rpl4-a, Large ribosomal subunit protein uL4A in Xenopus laevis [P08429]

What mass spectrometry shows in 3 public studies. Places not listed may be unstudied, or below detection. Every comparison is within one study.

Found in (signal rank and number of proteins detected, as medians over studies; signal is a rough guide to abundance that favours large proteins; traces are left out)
animal cap blastomeres — no. 83 of 740 (1 study)
oocytes — no. 270 of 5100 (1 study)

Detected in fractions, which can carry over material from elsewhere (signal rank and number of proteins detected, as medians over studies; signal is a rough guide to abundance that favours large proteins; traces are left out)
egg extract, sucrose gradient fraction — no. 240 of 2000 (1 study)